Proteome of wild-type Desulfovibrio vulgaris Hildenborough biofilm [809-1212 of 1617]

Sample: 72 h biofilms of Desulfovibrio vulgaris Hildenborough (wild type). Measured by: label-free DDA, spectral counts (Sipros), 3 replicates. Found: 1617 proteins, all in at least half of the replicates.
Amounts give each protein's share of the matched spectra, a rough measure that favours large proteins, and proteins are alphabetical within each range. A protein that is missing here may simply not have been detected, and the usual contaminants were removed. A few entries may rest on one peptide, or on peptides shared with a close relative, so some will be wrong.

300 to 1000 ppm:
gene or accession	name
VIMSS206181	DVU0755 sensor histidine kinase, putative (TIGR)
VIMSS206265	DVU0838 conserved hypothetical protein (TIGR)
VIMSS206270	DVU0843 hypothetical protein (TIGR)
VIMSS206345	DVU0916 AT-rich DNA-binding protein (TIGR)
VIMSS206429	metF 5,10-methylenetetrahydrofolate reductase (TIGR)
VIMSS206472	hisA phosphoribosylformimino-5-aminoimidazole carboxamide ribotide isomerase (TIGR)
VIMSS206729	DsrJ Periplasmic (Sec) triheme cytochrome c (Shelley Haveman)
VIMSS206766	map methionine aminopeptidase, type I (TIGR)
VIMSS206878	DVU1434 hypothetical protein (TIGR)
VIMSS207047	cheB-1 protein-glutamate methylesterase CheB (TIGR)
VIMSS207063	DVU1612 ACT domain protein (TIGR)
VIMSS207080	rpoN RNA polymerase sigma-54 factor (TIGR)
VIMSS207123	DVU1664 GTP-binding protein (TIGR)
VIMSS207141	DVU1682 GAF domain protein (TIGR)
VIMSS207269	Protein-coding gene glycosyl transferase, group 1 family protein (TIGR)
VIMSS207286	gltB glutamate synthase, large subunit (VIMSS_AUTO)
VIMSS207328	DVU1862 GGDEF domain protein (TIGR)
VIMSS207343	DVU1877 polysaccharide deacetylase family protein (TIGR)
VIMSS207498	DVU2025 conserved hypothetical protein (TIGR)
VIMSS207903	Protein-coding gene sensory box histidine kinase (TIGR)
VIMSS208069	feoA ferrous iron transport protein A (Dmitry Rodionov)
VIMSS208072	DVU2575 peptidase, M20/M25/M40 family (TIGR)
VIMSS208178	DVU2679 sensory box histidine kinase/response regulator (TIGR)
VIMSS208275	nikK additional component of nickel ABC transporter (Dmitry Rodionov)
VIMSS208394	dhaT alcohol dehydrogenase, iron-containing (TIGR)
VIMSS208453	pyrE orotate phosphoribosyltransferase (TIGR)
VIMSS208614	DVU3097 outer membrane efflux protein (TIGR)
VIMSS208637	DVU3119 AMP-binding enzyme family protein (TIGR)
VIMSS208700	ispB octaprenyl-diphosphate synthase (TIGR)
VIMSS208745	aspB aspartate aminotransferase (TIGR)
VIMSS208788	DVU3264 tartrate dehydratase alpha subunit, putative (TIGR)
VIMSS208802	htrA peptidase/PDZ domain protein (TIGR)
VIMSS208803	cobT nicotinate-nucleotide--dimethylbenzimidazole phosphoribosyltransferase (TIGR)
VIMSS208946	DVU0019 ngr nigerythrin (TIGR)
VIMSS208992	DVU0064 hypothetical protein (TIGR)
VIMSS208996	DVU0068 conserved hypothetical protein (TIGR)
VIMSS209035	glnQ glutamine ABC transporter, ATP-binding protein (TIGR)
VIMSS209055	DVU0125 hypothetical protein (TIGR)
VIMSS209271	DVU0337 hypothetical protein (TIGR)
VIMSS209277	DVU0343 HPCH/HPAI aldolase family protein (TIGR)
VIMSS209306	DVU0371 conserved hypothetical protein (TIGR)
VIMSS209333	rlpA rare lipoprotein A, putative (TIGR)
VIMSS209348	DVU0412 potassium uptake protein TrkA, putative (TIGR)
VIMSS209489	livG high-affinity branched-chain amino acid ABC transporter, ATP binding protein (TIGR)
VIMSS209574	buk butyrate kinase (TIGR)
VIMSS209635	DVUA0085 conserved hypothetical protein (TIGR)
VIMSS209656	DVUA0066 phospholipase, patatin family (TIGR)
VIMSS408292	DVU0251 membrane protein, putative (TIGR)

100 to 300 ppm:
id	protein
Rev2_VIMSS206937	DVU1490 tail tape measure protein, putative (TIGR)
Rev2_VIMSS207961	rnr ribonuclease R (TIGR)
Rev2_VIMSS208997	DVU0069 hypothetical protein (TIGR)
Rev2_VIMSS209446	infB translation initiation factor IF-2 (TIGR)
VIMSS11399177	DORF10286 Protein-coding gene
VIMSS11399189	DORF36392 Protein-coding gene
VIMSS11399220	DORF16603 Protein-coding gene
VIMSS11399224	DORF41366 Protein-coding gene
VIMSS11399247	DORF24435 Protein-coding gene
VIMSS11399262	Protein-coding gene
VIMSS206066	DVU0647 iron compound ABC transporter, periplasmic iron compount-binding protein, putative (TIGR)
VIMSS206067	fepC iron compound ABC transporter, ATP-binding protein (TIGR)
VIMSS206075	DVU0654 peptidase, U32 family (TIGR)
VIMSS206081	DVU0659 hypothetical protein (TIGR)
VIMSS206083	DVU0660 phosphoesterase, putative (TIGR)
VIMSS206125	DVU0700 methyl-accepting chemotaxis protein (TIGR)
VIMSS206136	DVU0711 hypothetical protein (TIGR)
VIMSS206140	livG branched-chain amino acid ABC transporter, ATP binding protein (TIGR)
VIMSS206146	Protein-coding gene sensory box histidine kinase (TIGR)
VIMSS206168	DVU0742 hypothetical protein (TIGR)
VIMSS206193	DVU0766 transporter, putative (TIGR)
VIMSS206194	DVU0767 aminotransferase, class V (TIGR)
VIMSS206218	ogt methylated-DNA--protein-cysteine methyltransferase, DNA-binding domain protein (TIGR)
VIMSS206241	bcp bacterioferritin comigratory protein, putative (TIGR)
VIMSS206256	smpB SsrA-binding protein (TIGR)
VIMSS206257	ptsI phosphoenolpyruvate-protein phosphotransferase (TIGR)
VIMSS206281	DVU0854 NirD protein, putative (TIGR)
VIMSS206287	Protein-coding gene hypothetical protein (TIGR)
VIMSS206292	DVU0864 glycoprotease family protein, putative (TIGR)
VIMSS206315	mltA transglycosylase, putative (TIGR)
VIMSS206316	DVU0888 response regulator (TIGR)
VIMSS206322	aroC chorismate synthase (TIGR)
VIMSS206323	recD helicase, RecD/TraA family (TIGR)
VIMSS206324	DVU0896 lipoprotein, NLP/P60 family (TIGR)
VIMSS206328	gmk guanylate kinase (TIGR)
VIMSS206329	pyrF orotidine 5`-phosphate decarboxylase (TIGR)
VIMSS206355	rumA 23S rRNA (uracil-5-)-methyltransferase RumA (TIGR)
VIMSS206359	rpmA ribosomal protein L27 (TIGR)
VIMSS206360	obg GTP-binding protein, GTP1/OBG family (TIGR)
VIMSS206361	proB glutamate 5-kinase (TIGR)
VIMSS206374	fur ferric uptake regulator (Dmitry Rodionov)
VIMSS206384	DVU0952 conserved hypothetical protein TIGR00282 (TIGR)
VIMSS206391	dnaB replicative DNA helicase (TIGR)
VIMSS206399	DVU0967 amino acid ABC transporter, permease protein, His/Glu/Gln/Arg/opine family (TIGR)
VIMSS206403	DVU0971 molybdenum cofactor biosynthesis protein (TIGR)
VIMSS206407	DVU0975 conserved hypothetical protein (TIGR)
VIMSS206412	b1199 DAK2 domain protein (TIGR)
VIMSS206418	DVU0987 heavy metal-binding domain protein (TIGR)
VIMSS206430	DVU0998 heptosyltransferase family protein (TIGR)
VIMSS206433	DVU0999 thio:disulfide interchange protein, putative (TIGR)
VIMSS206462	cmk cytidylate kinase (TIGR)
VIMSS206463	hisC histidinol-phosphate aminotransferase (TIGR)
VIMSS206495	DVU1061 glycosyl transferase, group 1 family protein (TIGR)
VIMSS206497	flrC transcriptional regulatory protein (TIGR)
VIMSS206505	rbsA branched chain amino acid ABC transporter, ATP-binding protein (TIGR)
VIMSS206514	trmE tRNA modification GTPase TrmE (TIGR)
VIMSS206519	pstB-1 phosphate ABC transporter, ATP-binding protein (TIGR)
VIMSS206520	phoU phosphate transport system protein PhoU (TIGR)
VIMSS206614	DVU1174 hypothetical protein (TIGR)
VIMSS206616	DVU1176 hypothetical protein (TIGR)
VIMSS206625	mazG MazG family protein (TIGR)
VIMSS206634	DVU1195 lipoprotein, putative (TIGR)
VIMSS206636	nusB N utilization substance protein B (TIGR)
VIMSS206639	ribE riboflavin synthase, alpha subunit (TIGR)
VIMSS206640	ribD riboflavin biosynthesis protein RibD (TIGR)
VIMSS206650	rpmB ribosomal protein L28 (TIGR)
VIMSS206661	DVU1222 hypothetical protein (TIGR)
VIMSS206671	glnB-1 nitrogen regulatory protein P-II (TIGR)
VIMSS206683	DVU1244 conserved hypothetical protein (TIGR)
VIMSS206686	DVU1247 hypothetical protein (TIGR)
VIMSS206712	DVU1273 bacterial type II/III secretion system protein (TIGR)
VIMSS206721	DVU1281 conserved hypothetical protein (TIGR)
VIMSS206763	rpmD ribosomal protein L30 (TIGR)
VIMSS206777	clpP ATP-dependent Clp protease, proteolytic subunit (TIGR)
VIMSS206798	DVU1356 HD domain protein (TIGR)
VIMSS206802	galE UDP-glucose 4-epimerase (TIGR)
VIMSS206803	lpxB lipid A disaccharide synthase (TIGR)
VIMSS206806	rfbB dTDP-glucose 4,6-dehydratase (TIGR)
VIMSS206817	DVU1375 hypothetical protein (TIGR)
VIMSS206827	pyrR pyrimidine operon regulatory protein (TIGR)
VIMSS206850	DVU1408 hypothetical protein (TIGR)
VIMSS206852	DVU1407 radical SAM domain protein (TIGR)
VIMSS206865	DVU1421 hypothetical protein (TIGR)
VIMSS206871	DVU1427 response regulator (TIGR)
VIMSS206875	DVU1431 hpt domain protein/STAS domain protein (TIGR)
VIMSS206884	rnc ribonuclease III (TIGR)
VIMSS206892	DVU1448 conserved hypothetical protein (TIGR)
VIMSS206898	ispD 2-C-methyl-D-erythritol 4-phosphate cytidylyltransferase (TIGR)
VIMSS206900	DVU1456 NIF3 family protein (TIGR)
VIMSS206906	hemA glutamyl-tRNA reductase (TIGR)
VIMSS206977	DVU1529 decarboxylase family protein (TIGR)
VIMSS206979	DVU1531 methyltransferase, putative (TIGR)
VIMSS206988	purU formyltetrahydrofolate deformylase (TIGR)
VIMSS206991	hrpB ATP-dependent helicase HrpB (TIGR)
VIMSS207007	mop aldehyde oxidoreductase (TIGR)
VIMSS207032	DVU1581 hypothetical protein (TIGR)
VIMSS207033	DVU1582 hypothetical protein (TIGR)
VIMSS207037	ccmG thioredoxin family protein (TIGR)
VIMSS207040	DVU1589 hypothetical protein (TIGR)
VIMSS207041	radA DNA repair protein RadA (TIGR)
VIMSS207061	nadE glutamine-dependent NAD+ synthetase (TIGR)
VIMSS207069	DVU1618 iojap-related protein (TIGR)
VIMSS207070	gpmA phosphoglycerate mutase, 2,3-bisphosphoglycerate-independent (TIGR)
VIMSS207072	DVU1621 hypothetical protein (TIGR)
VIMSS207081	yfiA ribosomal subunit interface protein (TIGR)
VIMSS207105	lysA-1 diaminopimelate decarboxylase (TIGR)
VIMSS207109	DVU1650 conserved hypothetical protein (TIGR)
VIMSS207112	DVU1653 polyA polymerase family protein (TIGR)
VIMSS207116	DVU1657 hypothetical protein (TIGR)
VIMSS207125	efp translation elongation factor P (TIGR)
VIMSS207130	msbA ABC transporter, ATP-binding protein/permease protein (TIGR)
VIMSS207135	secG preprotein translocase, SecG subunit (TIGR)
VIMSS207136	tpiA triosephosphate isomerase (TIGR)
VIMSS207140	mreB-2 rod shape-determining protein MreB (TIGR)
VIMSS207144	DVU1685 conserved hypothetical protein TIGR00046 (TIGR)
VIMSS207242	cynT carbonic anhydrase (TIGR)
VIMSS207246	DVU1781 conserved hypothetical protein (TIGR)
VIMSS207248	DVU1783 cysteine-rich domain protein (TIGR)
VIMSS207254	dnaG DNA primase (TIGR)
VIMSS207257	rpsU ribosomal protein S21 (TIGR)
VIMSS207264	fusA-2 translation elongation factor G (TIGR)
VIMSS207281	Protein-coding gene conserved hypothetical protein (TIGR)
VIMSS207287	DVU1822 glutamate synthase, amidotransferase subunit, putative (TIGR)
VIMSS207290	DVU1825 amidohydrolase family protein (TIGR)
VIMSS207293	gidA glucose inhibited division protein A (TIGR)
VIMSS207308	DVU1842 lipoprotein, putative (TIGR)
VIMSS207316	DVU1850 CBS domain protein (TIGR)
VIMSS207319	DVU1854 hypothetical protein (TIGR)
VIMSS207337	aspA aspartate ammonia-lyase (TIGR)
VIMSS207368	DVU1900 conserved hypothetical protein (TIGR)
VIMSS207403	DVU1933 peptidase, PfpI family (TIGR)
VIMSS207430	cheA-2 chemotaxis protein CheA (TIGR)
VIMSS207444	DVU1973 rhodanese-like domain protein (TIGR)
VIMSS207454	DVU1983 hypothetical protein (TIGR)
VIMSS207458	DVU1986 conserved hypothetical protein (TIGR)
VIMSS207492	DVU2019 conserved hypothetical protein (TIGR)
VIMSS207531	Protein-coding gene HDIG domain protein (TIGR)
VIMSS207536	DVU2063 conserved hypothetical protein (TIGR)
VIMSS207548	DVU2074 chemotaxis protein CheW (TIGR)
VIMSS207565	DVU2090 EF hand domain protein (TIGR)
VIMSS207604	DVU2127 von Willebrand factor type A domain protein (TIGR)
VIMSS207608	DVU2131 hypothetical protein (TIGR)
VIMSS207618	DVU2141 nucleic acid-binding protein, putative (TIGR)
VIMSS207619	surE stationary-phase survival protein SurE (TIGR)
VIMSS207627	DVU2148 CBS/transporter associated domain protein (TIGR)
VIMSS207688	tnaA tryptophanase (TIGR)
VIMSS207694	DVU2210 TPR domain protein (TIGR)
VIMSS207696	DVU2212 conserved hypothetical protein (TIGR)
VIMSS207714	deoD purine nucleoside phosphorylase (TIGR)
VIMSS207725	pdxA pyridoxal phosphate biosynthetic protein PdxA (TIGR)
VIMSS207728	glgA glycogen synthase (TIGR)
VIMSS207739	thyX thymidylate synthase ThyX (TIGR)
VIMSS207744	DVU2259 conserved hypothetical protein TIGR01033 (TIGR)
VIMSS207767	torS sensor histidine kinase/response regulator (TIGR)
VIMSS207768	DVU2282 hypothetical protein (TIGR)
VIMSS207772	DVU2286 hydrogenase, CooM subunit, putative (TIGR)
VIMSS207780	cooF iron-sulfur protein CooF (TIGR)
VIMSS207790	DVU2303 conserved domain protein (TIGR)
VIMSS207792	DVU2305 conserved hypothetical protein (TIGR)
VIMSS207812	merP mercuric transport protein periplasmic component (TIGR)
VIMSS207819	proC pyrroline-5-carboxylate reductase (TIGR)
VIMSS207826	prmA ribosomal protein L11 methyltransferase, putative (TIGR)
VIMSS207841	Protein-coding gene glycosyl transferase, group 2 family protein (TIGR)
VIMSS207845	DVU2357 HD domain protein (TIGR)
VIMSS207848	DVU2360 oxidoreductase, FAD/NAD-binding family (TIGR)
VIMSS207855	lpxA acyl-(acyl-carrier-protein)--UDP-N-acetylglucosamine O-acyltransferase (TIGR)
VIMSS207885	ntrC1 sigma-54 dependent transcriptional regulator/response regulator (TIGR)
VIMSS207887	adh alcohol dehydrogenase (Chris Hemme)
VIMSS207901	sodB superoxide dismutase, Fe (TIGR)
VIMSS207902	DVU2411 EF hand domain protein (TIGR)
VIMSS207904	DVU2413 radical SAM domain protein (TIGR)
VIMSS207907	DVU2416 conserved hypothetical protein (TIGR)
VIMSS207911	DVU2420 conserved hypothetical protein (TIGR)
VIMSS207913	DVU2422 nitroreductase family protein (TIGR)
VIMSS207924	DVU2432 sensory box/GGDEF domain/EAL domain protein (TIGR)
VIMSS207927	corA transporter, CorA family (TIGR)
VIMSS207934	hspC heat shock protein, Hsp20 family (TIGR)
VIMSS207935	DVU2442 heat shock protein, Hsp20 family (TIGR)
VIMSS207953	DVU2459 hypothetical protein (TIGR)
VIMSS207954	DVU2460 hypothetical protein (TIGR)
VIMSS207963	lpxK tetraacyldisaccharide 4-kinase (TIGR)
VIMSS207966	DVU2471 oxidoreductase, selenocysteine-containing (TIGR)
VIMSS207970	DVU2475 oxidoreductase, NAD-binding, putative (TIGR)
VIMSS207972	pstS phosphate ABC transporter, periplasmic phosphate-binding protein, putative (TIGR)
VIMSS207981	DVU2484 cytochrome c family protein (TIGR)
VIMSS207993	DVU2496 lipoprotein, putative (TIGR)
VIMSS208005	murF UDP-N-acetylmuramoylalanyl-D-glutamyl-2,6-diaminopimelate--D-alanyl-D-alanyl ligase (TIGR)
VIMSS208006	murE UDP-N-acetylmuramoylalanyl-D-glutamate-2,6-diaminopimelate ligase (TIGR)
VIMSS208012	DVU2515 HD domain protein (TIGR)
VIMSS208014	DVU2517 conserved hypothetical protein (TIGR)
VIMSS208020	DVU2523 lipoprotein, putative (TIGR)
VIMSS208028	rpe ribulose-phosphate 3-epimerase (TIGR)
VIMSS208033	rpmI ribosomal protein L35 (TIGR)
VIMSS208054	birA birA bifunctional protein (TIGR)
VIMSS208065	cpsA peptidase, M20/M25/M40 family (TIGR)
VIMSS208066	slyD peptidyl-prolyl cis-trans isomerase, FKBP-type (TIGR)
VIMSS208115	DVU2616 sensory box histidine kinase/response regulator (TIGR)
VIMSS208127	DVU2628 TPR domain protein (TIGR)
VIMSS208151	DVU2652 hypothetical protein (TIGR)
VIMSS208154	dacA D-alanyl-D-alanine carboxypeptidase family protein (TIGR)
VIMSS208158	DVU2659 exsB protein (TIGR)
VIMSS208168	DVU2669 conserved domain protein (TIGR)
VIMSS208173	sdhB succinate dehydrogenase and fumarate reductase iron-sulfur protein (TIGR)
VIMSS208174	DVU2675 DNA-binding response regulator, LuxR family (TIGR)
VIMSS208220	DVU2717 hypothetical protein (TIGR)
VIMSS208245	Protein-coding gene pyruvate phosphate dikinase, PEP/pyruvate binding domain protein (TIGR)
VIMSS208258	DVU2752 rhodanese-like domain protein (TIGR)
VIMSS208260	qor quinone oxidoreductase (TIGR)
VIMSS208263	DVU2757 radical SAM domain protein (TIGR)
VIMSS208285	DVU2779 extracellular solute-binding protein, putative (TIGR)
VIMSS208287	DVU2781 hypothetical protein (TIGR)
VIMSS208300	DVU2794 NADH:quinone oxidoreductase subunit RnfG (Shelley Haveman)
VIMSS208303	DVU2797 NADH:quinone oxidoreductase subunit RnfB (Shelley Haveman)
VIMSS208309	Protein-coding gene hypothetical protein (TIGR)
VIMSS208312	DVU2804 metallo-beta-lactamase family protein (TIGR)
VIMSS208327	acrA multidrug resistance protein (TIGR)
VIMSS208336	DVU2827 sigma-54 dependent transcriptional regulator (TIGR)
VIMSS208345	DVU2836 hypothetical protein (TIGR)
VIMSS208347	DVU2838 conserved hypothetical protein (TIGR)
VIMSS208348	DVU2839 conserved hypothetical protein (TIGR)
VIMSS208401	DVU2892 conserved hypothetical protein (TIGR)
VIMSS208411	pyrB aspartate carbamoyltransferase (TIGR)
VIMSS208414	DVU2904 radical SAM enzyme, Cfr family (TIGR)
VIMSS208422	rpmE ribosomal protein L31 (TIGR)
VIMSS208442	DVU2932 conserved hypothetical protein TIGR01777 (TIGR)
VIMSS208486	hup integration host factor, beta subunit (TIGR)
VIMSS208518	rfbE aminotransferase, DegT/DnrJ/EryC1/StrS family (TIGR)
VIMSS208519	spsF polysaccharide biosynthesis protein/methyltransferase, putative (TIGR)
VIMSS208520	DVU3007 hypothetical protein (TIGR)
VIMSS208526	dmt glycosyl transferase, group 2 family protein (TIGR)
VIMSS208530	Protein-coding gene conserved domain protein (TIGR)
VIMSS208537	atoC sigma-54 dependent DNA-binding response regulator (TIGR)
VIMSS208552	DVU3037 rhodanese-like domain protein (TIGR)
VIMSS208569	DVU3054 radical SAM domain protein (TIGR)
VIMSS208574	ftsY signal recognition particle-docking protein FtsY (TIGR)
VIMSS208576	DVU3061 sensory box histidine kinase (TIGR)
VIMSS208581	DVU3066 DNA-binding protein (TIGR)
VIMSS208616	tolQ-2 tolQ protein (TIGR)
VIMSS208630	DVU3112 TPR domain protein (TIGR)
VIMSS208634	prfC peptide chain release factor 3 (TIGR)
VIMSS208646	pqiB paraquat-inducible protein B (TIGR)
VIMSS208659	DVU3140 capsular polysaccharide transport protein, putative (TIGR)
VIMSS208666	DVU3147 6-phosphofructo-2-kinase/fructose-2,6-biphosphatase (TIGR)
VIMSS208670	DVU3151 MiaB-like tRNA modifying enzyme YliG, TIGR01125 (TIGR)
VIMSS208673	DVU3154 HAM1 family protein (TIGR)
VIMSS208687	DVU3167 heme biosynthesis protein, putative (TIGR)
VIMSS208692	DVU3171 cytochrome c3 (TIGR)
VIMSS208695	ubiE ubiquinone/menaquinone biosynthesis methlytransferase UbiE (TIGR)
VIMSS208720	DVU3199 conserved hypothetical protein TIGR00103 (TIGR)
VIMSS208736	DVU3214 phosphoenolpyruvate synthase-related protein (TIGR)
VIMSS208738	cckA sensor histidine kinase (TIGR)
VIMSS208739	DVU3217 hypothetical protein (TIGR)
VIMSS208741	DVU3219 hypothetical protein (TIGR)
VIMSS208743	DVU3221 sensor histidine kinase (TIGR)
VIMSS208744	pgi glucose-6-phosphate isomerase (TIGR)
VIMSS208750	cheY-3 chemotaxis protein CheY (TIGR)
VIMSS208752	DVU3230 flagellar synthesis regulator FleN (TIGR)
VIMSS208753	DVU3231 flagellar biosynthesis protein FlhF, putative (TIGR)
VIMSS208759	hflX GTP-binding protein HflX (TIGR)
VIMSS208771	DVU3247 efflux transporter, RND family, MFP subunit (TIGR)
VIMSS208773	DVU3249 lipoprotein, putative (TIGR)
VIMSS208778	DVU3254 PDZ domain protein (TIGR)
VIMSS208782	murA UDP-N-acetylglucosamine 1-carboxyvinyltransferase (TIGR)
VIMSS208787	frdB fumarate reductase, iron-sulfur protein (TIGR)
VIMSS208795	cydA cytochrome d ubiquinol oxidase, subunit I (TIGR)
VIMSS208797	DVU3273 conserved hypothetical protein (TIGR)
VIMSS208800	DVU3276 ferredoxin I (TIGR)
VIMSS208835	DVU3308 metallo-beta-lactamase family protein (TIGR)
VIMSS208841	pyrK dihydroorotate dehydrogenase, electron transfer subunit (TIGR)
VIMSS208875	DVU3348 pyruvate ferredoxin/flavodoxin oxidoreductase, beta subunit, putative (TIGR)
VIMSS208877	oorD iron-sulfur cluster-binding protein (TIGR)
VIMSS208879	DVU3352 lipoprotein, putative (TIGR)
VIMSS208880	coaBC phosphopantothenoylcysteine decarboxylase/phosphopantothenate--cysteine ligase (TIGR)
VIMSS208885	parA ParA family protein (TIGR)
VIMSS208888	rfaE ADP-heptose synthase, putative (TIGR)
VIMSS208890	sun sun protein (TIGR)
VIMSS208893	def polypeptide deformylase (TIGR)
VIMSS208915	DVU3387 hypothetical protein (TIGR)
VIMSS208933	DVU0006 universal stress protein family (TIGR)
VIMSS208939	DVU0012 hypothetical protein (TIGR)
VIMSS208941	DVU0014 infA-1 translation initiation factor IF-1 (TIGR)
VIMSS208957	DVU0029 hydantoinase/oxoprolinase family protein (TIGR)
VIMSS208961	DVU0033 isochorismatase family protein (TIGR)
VIMSS208975	DVU0047 flagellar protein FliL (TIGR)
VIMSS208981	Protein-coding gene sulfate permease, putative (TIGR)
VIMSS208982	DVU0054 dihydrouridine synthase family protein (TIGR)
VIMSS208986	DVU0058 efflux transporter, RND family, MFP subunit (TIGR)
VIMSS209008	fumC fumarate hydratase, class II (TIGR)
VIMSS209010	DVU0082 conserved hypothetical protein (TIGR)
VIMSS209027	potA polyamine ABC transporter, ATP-binding protein (TIGR)
VIMSS209040	ntrC sigma-54 dependent transcriptional regulator/response regulator (TIGR)
VIMSS209048	ntrC sigma-54 dependent transcriptional regulator/response regulator (TIGR)
VIMSS209063	DVU0132 membrane protein, putative (TIGR)
VIMSS209070	DVU0138 response regulator (TIGR)
VIMSS209083	DVU0151 HAMP domain/sigma-54 interaction domain protein (TIGR)
VIMSS209087	DVU0155 type I phosphodiesterase/nucleotide pyrophosphatase family protein (TIGR)
VIMSS209092	DVU0160 carbohydrate isomerase, KpsF/GutQ family (TIGR)
VIMSS209116	DVU0183 methyl-accepting chemotaxis protein (TIGR)
VIMSS209159	DVU0226 hypothetical protein (TIGR)
VIMSS209180	ntrX response regulator (TIGR)
VIMSS209189	DVU0256 ATP-dependent RNA helicase, DEAD/DEAH box family (TIGR)
VIMSS209192	DVU0258 sensory box histidine kinase/response regulator (TIGR)
VIMSS209203	DVU0269 transcriptional regulator, rrf2 protein, putative (TIGR)
VIMSS209204	DVU0270 sensory box histidine kinase (TIGR)
VIMSS209207	DVU0273 conserved hypothetical protein (TIGR)
VIMSS209212	DVU0278 glyoxalase family protein (TIGR)
VIMSS209214	wbaZ-2 glycosyl transferase, group 1 family protein (TIGR)
VIMSS209215	Protein-coding gene exopolysaccharide biosynthesis protein, putative (TIGR)
VIMSS209220	hisF imidazoleglycerol phosphate synthase, cyclase subunit (TIGR)
VIMSS209224	DVU0290 lipoprotein, putative (TIGR)
VIMSS209226	DVU0293 prokaryotic dksA/traR C4-type zinc finger family protein (TIGR)
VIMSS209229	DVU0295 amine oxidase, flavin-containing (TIGR)
VIMSS209233	DVU0299 anaerobic ribonucleoside-triphosphate reductase, putative (TIGR)
VIMSS209240	DVU0306 hypothetical protein (TIGR)
VIMSS209244	fliI flagellum-specific ATP synthase FliI (TIGR)
VIMSS209255	DVU0321 transcriptional activator, putative, Baf family (TIGR)
VIMSS209259	hypD hydrogenase expression/formation protein HypD (TIGR)
VIMSS209262	DVU0328 glycosyl transferase, group 1 family protein (TIGR)
VIMSS209264	DVU0330 response regulator (TIGR)
VIMSS209269	DVU0335 3-deoxy-D-manno-octulosonic-acid transferase, putative (TIGR)
VIMSS209270	rfbE aminotransferase, DegT/DnrJ/EryC1/StrS family (TIGR)
VIMSS209273	DVU0338 hydrolase, haloacid dehalogenase-like family (TIGR)
VIMSS209276	DVU0342 NAD-dependent epimerase/dehydratase family protein (TIGR)
VIMSS209282	DVU0348 hypothetical protein (TIGR)
VIMSS209295	ilvH acetolactate synthase III, small subunit, putative (TIGR)
VIMSS209296	DVU0362 conserved hypothetical protein (TIGR)
VIMSS209337	Protein-coding gene hypothetical protein (TIGR)
VIMSS209340	dsrD dissimilatory sulfite reductase D (Shelley Haveman)
VIMSS209360	cls cardiolipin synthetase (TIGR)
VIMSS209365	DVU0429 Ech hydrogenase, subunit EchF, putative (TIGR)
VIMSS209368	DVU0432 Ech hydrogenase, subunit EchC, putative (TIGR)
VIMSS209373	DVU0437 efflux transporter, RND family, MFP subunit (TIGR)
VIMSS209376	DVU0440 conserved hypothetical protein (TIGR)
VIMSS209386	ribF riboflavin biosynthesis protein RibF (TIGR)
VIMSS209449	DVU0511 conserved hypothetical protein (TIGR)
VIMSS209456	DVU0518 hypothetical protein (TIGR)
VIMSS209457	DVU0519 flagellar hook-associated protein FlgK, putative (TIGR)
VIMSS209490	livF high-affinity branched-chain amino acid ABC transporter ATP-binding protein (TIGR)
VIMSS209511	flrA sigma-54 dependent transcriptional regulator (TIGR)
VIMSS209539	DVU0595 conserved hypothetical protein (TIGR)
VIMSS209554	DVU0610 conserved hypothetical protein (TIGR)
VIMSS209572	ilvN-1 acetolactate synthase, small subunit (TIGR)
VIMSS209588	DVU0642 hydrolase, alpha/beta fold family (TIGR)
VIMSS209606	escJ type III secretion lipoprotein (TIGR)
VIMSS209607	DVUA0116 conserved hypothetical protein (TIGR)
VIMSS209611	DVUA0112 type III secretion system protein, YscC family (TIGR)
VIMSS209612	DVUA0111 type III secretion system protein, IpaC family, putative (TIGR)
VIMSS209613	DVUA0109 type III secretion system chaperone, LcrH/SycD family (TIGR)
VIMSS209616	DVUA0106 type III secretion target, YopN family (TIGR)
VIMSS209624	DVUA0097 radical SAM domain protein (TIGR)
VIMSS209640	cysC adenylylsulfate kinase (TIGR)
VIMSS209686	DVUA0036 TPR domain protein (TIGR)
VIMSS209705	DVUA0019 type II DNA modification methyltransferase, putative (TIGR)
VIMSS209717	mgtE magnesium transporter MgtE, putative (TIGR)
VIMSS408289	DVU0030 transcriptional regulator, GntR family (TIGR)
VIMSS408311	plsX fatty acid/phospholipid synthesis protein PlsX (TIGR)